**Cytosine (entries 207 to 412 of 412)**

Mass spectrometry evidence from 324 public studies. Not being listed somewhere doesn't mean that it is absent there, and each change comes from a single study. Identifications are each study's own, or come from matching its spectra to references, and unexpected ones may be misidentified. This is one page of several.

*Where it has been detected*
stomach contents (Mus musculus): 1 study
proximal small intestine contents (Mus musculus): 1 study
mid small intestine contents (Mus musculus): 1 study
distal small intestine contents (Mus musculus): 1 study
white adipose tissue (Mus musculus): 1 study
amygdala (Mus musculus): 1 study
bronchoalveolar lavage fluid (Mus musculus): 1 study
bone marrow-derived macrophages (Mus musculus with Escherichia coli): 1 study
Pfa1 cells (Mus musculus): 1 study
gastrocnemius muscle (Mus musculus): 1 study
extensor digitorum longus muscle (Mus musculus): 1 study
soleus muscle (Mus musculus): 1 study
lung tumor-derived cell lines (Mus musculus): 1 study
CD4+ T cells (Mus musculus): 1 study
astrocytes (Mus musculus): 1 study
portal vein plasma (Mus musculus): 1 study
small cell lung cancer cells (Mus musculus): 1 study
T cells (Mus musculus): 1 study
splenic Tfh cells (Mus musculus): 1 study
edible part (Ocimum basilicum): 1 study
rumen fluid (Ovis aries): 1 study
edible part (Phaseolus vulgaris): 1 study
plant tissue (Phyllostachys edulis): 1 study
infected red blood cells (Plasmodium falciparum with Homo sapiens): 1 study
cultured cells (Porphyromonas gingivalis): 1 study
cultured cells (Prochlorococcus marinus): 1 study
cultured cells (Prochlorococcus marinus with Prochlorococcus phage P-SSP7): 1 study
edible part (Prunus persica): 1 study
edible part (Pyrus communis): 1 study
feces (Rattus norvegicus): 1 study
hypothalamus (Rattus norvegicus): 1 study
duodenum (Rattus norvegicus): 1 study
ileum (Rattus norvegicus): 1 study
brain (Rattus norvegicus): 1 study
heart (Rattus norvegicus): 1 study
esophageal epithelium (Rattus norvegicus): 1 study
lung (Rattus norvegicus): 1 study
cerebrospinal fluid (Rattus norvegicus): 1 study
cerebral cortex (Rattus norvegicus): 1 study
cultured cells (Ruegeria pomeroyi): 1 study
cultured cells (Salmonella enterica subsp. enterica serovar Typhimurium): 1 study
edible part (Solanum lycopersicum): 1 study
edible part (Spinacia oleracea): 1 study
cultured cells (Streptococcus gordonii): 1 study
cultured cells (Streptococcus mutans): 1 study
cultured cells (Streptococcus oralis): 1 study
bradyzoite tissue cysts (Toxoplasma gondii): 1 study
tachyzoites (Toxoplasma gondii): 1 study
flag leaf (Triticum aestivum): 1 study
plant tissue (Vachellia farnesiana): 1 study
cultured cells (Veillonella parvula): 1 study
cultured cells (Vibrio cholerae): 1 study
tadpole (Xenopus tropicalis): 1 study
whole tadpole (Xenopus tropicalis): 1 study
leaf (Zea mays): 1 study
endosperm (Zea mays): 1 study
kernel (Zea mays): 1 study
edible part (Zea mays): 1 study
small intestine contents (microbial community with Mus musculus): 1 study
stromatolite mat (microbial community): 1 study
dental plaque (microbial community with Homo sapiens): 1 study
open ocean surface seawater (microbial community): 1 study
feces (microbial community with Canis lupus familiaris): 1 study
small intestine lumen (microbial community with Homo sapiens): 1 study
stool (microbial community with Homo sapiens): 1 study
lake water (microbial community): 1 study
open ocean seawater (microbial community): 1 study
coastal seawater (microbial community): 1 study
seawater (microbial community): 1 study
sea ice (microbial community): 1 study
cultured cells (microbial community): 1 study
oceanic water column (microbial community): 1 study
surface seawater (microbial community): 1 study

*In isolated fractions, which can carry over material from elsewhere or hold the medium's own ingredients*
culture medium (Mus musculus): 2 studies
cultured cells, culture medium (Acinetobacter johnsonii): 1 study
cultured cells, culture medium (Acinetobacter radioresistens): 1 study
cultured cells, culture medium (Collinsella aerofaciens): 1 study
cultured cells, culture medium (Eggerthella lenta): 1 study
cultured cells, ethyl acetate extract of culture broth (Escherichia coli): 1 study
cultured cells, culture medium (Escherichia coli): 1 study
breast milk, fat fraction (Homo sapiens): 1 study
breast milk, skim fraction (Homo sapiens): 1 study
HT-29 cells, culture medium (Homo sapiens): 1 study
Caco-2 cells, culture medium (Homo sapiens): 1 study
cardiac fibroblasts, culture medium (Homo sapiens): 1 study
culture medium (Homo sapiens): 1 study
CAR-T cells, culture medium (Homo sapiens): 1 study
lymphoblastoid cell lines, culture medium (Homo sapiens): 1 study
cultured cells, culture medium (Phaeodactylum tricornutum): 1 study
cultured cells, culture medium (Veillonella parvula): 1 study
surface seawater, particulate matter (microbial community): 1 study
reactor water, culture medium (microbial community): 1 study

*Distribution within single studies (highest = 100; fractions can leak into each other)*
Canis lupus familiaris: duodenum 100, ileum 18, colon 7, rectum 5

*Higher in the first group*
plasma of 129S6/SvEvTac mice from Taconic Farms; high-fat diet with placebo vs chow diet: 1.8× (n=4)
blood plasma of female rats; 10 Gy whole-thorax irradiation vs unirradiated, 5 h: 1.6× (n=9)
serum of male C57BL/6 STAM-model mice at 7 weeks of age; STZ plus high-fat diet (STAM) vs control at 7 weeks of age: 2.3× (n=5)
serum of male C57BL/6 STAM-model mice at 10 weeks of age; STZ plus high-fat diet (STAM) vs control at 10 weeks of age: 2.1× (n=5)
cecal contents of adult C57BL/6 mice; streptomycin treatment vs untreated: 13× (n=4)
cecal contents of 129S6/SvEvTac mice; high-fat diet (placebo water) vs chow diet: 3.9× (n=4)
cecal contents of 129S1/SvImJ mice; vancomycin vs placebo, both on high-fat diet: 2.7× (n=4)
cecal contents of C57BL/6J mice; vancomycin vs placebo, both on high-fat diet: 6.1× (n=4)
cecal contents of adult male Swiss Webster mice; Bacteroides thetaiotaomicron mono-colonization vs germ-free: 2.3× (n=4)
cecal contents of adult male Swiss Webster mice; Clostridium sporogenes mono-colonization vs germ-free: 2.4× (n=4)
fresh cerebrospinal fluid of CD-1 mice vs fresh cerebrospinal fluid of adult CD-1 mice; embryonic (E14.5) CSF vs adult male CSF, both fresh: 2.9× (n=4)
colon of mice; 11 Gy irradiation vs not irradiated, both after saline infusion: 3.3× (n=4)
colon tissue of adult Acod1-/- C57BL/6 mice; Citrobacter rodentium infection vs untreated, in Acod1-/- mice: quantified only in Acod1 KO C. rodentium (n=5)
colon tissue of adult Acod1-/- C57BL/6 mice vs colon tissue of adult wild-type C57BL/6 mice; Acod1 knockout vs wild type, both infected with Citrobacter rodentium: 1.7× (n=5)
Salmonella Typhimurium ATCC 14028 cells grown in Luria-Bertani medium; LPM 20 h vs LPM 4 h: 2.4× (n=3)
Streptococcus gordonii DL1 cells grown in chemically defined medium with 0.2% glucose; 5% D-tagatose vs no D-tagatose, both with 0.2% glucose: 1.8× (n=4)
spent medium from axenic Phaeodactylum tricornutum cultures; 12 days vs 0 days after inoculation: 85× (n=4)
Escherichia coli BW25113 cells grown in MOPS rich medium vs Escherichia coli BW25113 cells grown in MOPS minimal medium with glucose; MOPS rich medium vs MOPS minimal medium, growth stages pooled: 22× (n=12)
anaerobic liquid cultures of Fusobacterium nucleatum (cells and medium); 48 h vs 6 h of growth in CHG medium: 2× (n=3)
anaerobic liquid cultures of Fusobacterium nucleatum (cells and medium); 48 h vs 6 h of growth in Gifu medium: 4.3× (n=3)
anaerobic liquid cultures of Fusobacterium nucleatum (cells and medium); 48 h vs 6 h of growth in Mega medium: 7× (n=3)
non-axenic Prochlorococcus MED4 cultures with associated heterotrophic bacteria; high-dose P-SSP7 infection vs no virus, 48 h: 3.7× (n=3)
non-axenic Prochlorococcus MED4 cultures with associated heterotrophic bacteria; low-dose P-SSP7 infection vs no virus, 36 h: 3.9× (n=3)
culture medium conditioned by activated mouse OT-I CD8+ T cells vs cell culture medium without cells, incubated for 30 h; medium after 30 h of activated T cell culture vs blank medium at 30 h: 3.4× (n=3)
culture medium conditioned by activated mouse OT-I CD8+ T cells vs cell culture medium without cells, incubated for 48 h; medium after 48 h of activated T cell culture vs blank medium at 48 h: 7.2× (n=3)
stool of healthy adult volunteers; vegan diet vs omnivore diet: 2.6× (n=8)
feces of adult male Swiss Webster mice; Bacteroides thetaiotaomicron mono-colonization vs germ-free: 2.8× (n=4)
feces of adult male Swiss Webster mice; Clostridium sporogenes mono-colonization vs germ-free: 3× (n=4)
feces of mice; acute 5% CCl4 (single dose) vs olive oil control: 2.5× (n=6)
feces of infants and young children; age 2 months vs birth: 2.9× (n=40)
feces of infants and young children; age 6 months vs birth: 2.1× (n=40)
feces of infants and young children; age 24 months vs birth: 3.7× (n=40)
feces of AOM/DSS-treated C57BL/6 mice with a humanized gut microbiome; ketogenic diet vs standard diet: 1.9× (n=8)
intestinal epithelial cells from the proximal small intestine of adult Dars2 fl/fl mice; Dars2 knockout vs control, both Dars2 fl/fl mice given tamoxifen: 1.9× (n=8)
iPSC-derived forebrain excitatory neurons differentiated in culture for 4 weeks; Fragile X syndrome vs CRISPR-corrected isogenic control: 15× (n=5)
whole 5 dpf zebrafish larvae (pools of 10); CID661578 (10 µM, 24 h) vs DMSO: 1.9× (n=6)
left ventricular myocardium of human hearts; ischemic cardiomyopathy vs donor, males: 5.6× (n=7)
left ventricular myocardium of human hearts; dilated cardiomyopathy vs donor, males: 3.1× (n=7)
liver of adult mice; iron dextran infusion vs saline infusion, without irradiation: 19× (n=4)
liver of mice; chronic 1% CCl4 vs olive oil control: 2.4× (n=6)
liver of mice; chronic 5% CCl4 vs olive oil control: 4× (n=6)
liver of mice; chronic 10% CCl4 vs olive oil control: 4.1× (n=6)
liver of mice; acute 1% CCl4 vs olive oil control: 2.7× (n=6)
liver of mice; acute 5% CCl4 vs olive oil control: 4.5× (n=6)
liver of adult mice; intermittent fasting vs ad libitum feeding, in wild-type mice: 2.7× (n=4)
liver of adult male C57BL/6J mice; CSF1-Fc vs saline, both fed: 1.7× (n=4)
liver of adult male C57BL/6J mice; CSF1-Fc vs saline, both after 24 h fast: 2× (n=4)
liver of aged mice vs liver of aged C57BL/6 mice; beta-thalassemia model vs wild type: 2.3× (n=9)
liver of aged mice vs liver of aged C57BL/6 mice; Berkeley sickle cell model vs wild type: 6.6× (n=8)
microdissected lung airways of adult female BALB/c mice; house dust mite sensitization vs saline, filtered air: 1.8× (n=8)
particulate microbial community from surface seawater (15 m) of the North Pacific Subtropical Gyre; 18:00 vs 06:00 sampling time: 1.6× (n=23)
tumor tissue from people with fibrolamellar carcinoma vs liver tissue from people; primary fibrolamellar carcinoma vs adjacent non-malignant liver: 1.8× (n=6)
right ventricular free wall of adult male rats; SC144 vs vehicle, both in monocrotaline rats: 1.8× (n=10)
urine of adult male Swiss Webster mice; conventional microbiota vs germ-free: 1.6× (n=3)

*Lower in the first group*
blood plasma of mice; 10 Gy irradiation vs not irradiated, iron-loaded: 1.8× (n=5)
blood plasma of mice; 11 Gy irradiation vs not irradiated, iron-loaded: 1.8× (n=5)
serum of male mice; HCT-116 xenograft (vehicle) vs healthy mice: 20× (n=5)
bone marrow-derived macrophages from mice, cultured with L929-conditioned medium; LPS priming and ATP stimulation vs untreated: 3.8× (n=4)
bone marrow-derived macrophages from C57BL/6J mice; IL-4 (20 ng/ml, 16 h) vs untreated, in wild-type: 2.2× (n=4)
bone marrow-derived macrophages from primary mice; pristane-treated vs control mice: 2.2× (n=5)
bone marrow-derived macrophages from mice; killed Citrobacter rodentium (4 h) vs untreated: 15× (n=4)
bone marrow-derived macrophages from mice; killed Pseudomonas aeruginosa (4 h) vs untreated: 1.7× (n=4)
OT-I CD8+ T cells from mouse spleen and lymph nodes, activated in culture with anti-CD3 and anti-CD28; GOT1 knockout vs wild type, activated for 24 h: 1.8× (n=3)
cecal contents of 129S1/SvImJ mice; metronidazole vs placebo, both on high-fat diet: 17× (n=4)
cecal contents of C57BL/6J mice; metronidazole vs placebo, both on high-fat diet: 5× (n=4)
cecal contents of adult male Swiss Webster mice; five-member bacterial community vs germ-free: 2.1× (n=9)
cecal contents of adult male Swiss Webster mice; six-member bacterial community vs germ-free: 1.7× (n=9)
cecal contents of adult male Swiss Webster mice; Citrobacter portucalensis mono-colonization vs germ-free: 6.2× (n=8)
luminal contents of the cecum of C57BL/6 mice; amoxicillin vs vehicle: 5.8× (n=6)
cerebrospinal fluid of adult NOD-SCID mice; CNS leukemia vs healthy control: 3.5× (n=4)
luminal contents of the colon of C57BL/6 mice; amoxicillin vs vehicle: 11× (n=5)
culture medium conditioned by mouse non-small-cell lung cancer tumor-derived cell lines; PolG D256A mutant vs wild-type PolG tumor-derived cell lines: 3× (n=4)
Ruegeria pomeroyi DSS-3 cells collected on filters from glucose minimal medium cultures; homarine vs glucose: 2× (n=3)
luminal contents of the distal small intestine of C57BL/6 mice; amoxicillin vs vehicle: 9.2× (n=6)
feces of germ-free C57BL/6 mice; Clostridia consortium colonization vs germ-free: 2.3× (n=4)
feces of germ-free C57BL/6 mice; Escherichia coli colonization vs germ-free: 2.9× (n=3)
feces of healthy adult domestic shorthair cats; clindamycin with placebo (days 26-28) vs baseline: 15× (n=8)
feces of healthy adult domestic shorthair cats; clindamycin with synbiotic (days 26-28) vs baseline: 4.9× (n=8)
feces of adult male Swiss Webster mice; Citrobacter portucalensis mono-colonization vs germ-free: 15× (n=8)
feces of adult male Swiss Webster mice; six-member bacterial community vs germ-free: 2.7× (n=3)
stool of mice; 8 Gy irradiation vs not irradiated, both after saline infusion: 1.8× (n=4)
stool of mice; 11 Gy irradiation vs not irradiated, both after iron dextran infusion: 5× (n=4)
human feces; colorectal cancer vs healthy controls: 3.5× (n=30)
feces of female C57BL/6J mice bearing subcutaneous tumors; grain-based chow vs low-fiber purified diet, both with anti-PD-1: 2.9× (n=6)
feces of female C57BL/6J mice bearing subcutaneous tumors; high-cellulose purified diet vs low-fiber purified diet, both with anti-PD-1: 2.4× (n=6)
feces of adult male C57BL/6 mice; Altered Schaedler flora colonization vs germ-free: 4.9× (n=6)
feces of adult male C57BL/6 mice; specific pathogen free microbiota vs germ-free: 3× (n=6)
human HCT-116 colorectal cancer cells; MGB32 (24 h) vs untreated: 1.7× (n=4)
heart tissue of mice; SLU-PP-915 vs vehicle, both after transverse aortic constriction: 5.9× (n=5)
kidney cortex of male Sprague Dawley rats; severe hyperglycemia (streptozotocin diabetes, standard insulin) vs non-diabetic control: 1.7× (n=12)
Fh1 floxed mouse kidney epithelial cells expressing Cas9; Fh1 knockout vs Fh1 floxed, both with Cas9 only: 1.6× (n=3)
Fh1 floxed mouse kidney epithelial cells expressing Cas9; Fh1 knockout vs Fh1 floxed, both with Cas9 only: 1.7× (n=3)
luminal contents of the mid small intestine of C57BL/6 mice; amoxicillin vs vehicle: 9.5× (n=6)
human OVCAR-5 cells; carboplatin-resistant vs parental: 2.6× (n=3)
luminal contents of the proximal small intestine of C57BL/6 mice; amoxicillin vs vehicle: 5.3× (n=6)
red blood cells of mice; 8 Gy irradiation vs not irradiated, after saline infusion: 1.5× (n=4)
red blood cells of mice; 9 Gy irradiation vs not irradiated, after saline infusion: 1.7× (n=4)
red blood cells of mice; 11 Gy irradiation vs not irradiated, after saline infusion: 1.7× (n=4)
red blood cells of mice; 7 Gy irradiation vs not irradiated, after iron dextran infusion: 1.6× (n=5)
red blood cells of mice; 10 Gy irradiation vs not irradiated, after iron dextran infusion: 1.6× (n=5)
spleen of mice; 7 Gy irradiation vs not irradiated, both saline-infused: 5.2× (n=4)
spleen of mice; 8 Gy irradiation vs not irradiated, both saline-infused: 5.1× (n=4)
spleen of mice; 9 Gy irradiation vs not irradiated, both saline-infused: 5.6× (n=4)
spleen of mice; 10 Gy irradiation vs not irradiated, both saline-infused: 5.9× (n=4); this study has 3 more such comparisons
spleen of aged C57BL/6 mice; HbbTh3/+ beta-thalassemia model vs wild type: 2.4× (n=9)

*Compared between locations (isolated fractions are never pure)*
Mus musculus tissue homogenate supernatant; galea vs brain, day 3 post-infection: 3× higher (n=5)
intestinal contents of healthy adult dogs; ileum vs duodenum: 6.6× lower (n=6)
Mus musculus; kidney vs liver: 2.8× higher (n=3)
Mus musculus; kidney vs liver: 2.6× higher (n=3)
Mus musculus; liver vs kidney: 4.3× lower (n=3)
Mus musculus; portal vein vs cardiac plasma, C57BL/6J mice: 3× lower (n=6)
Mus musculus; portal vein vs cardiac plasma, 129S1 mice: 2.5× lower (n=6)
Mus musculus; portal vein vs cardiac plasma, 129S6 mice: 2.8× lower (n=6)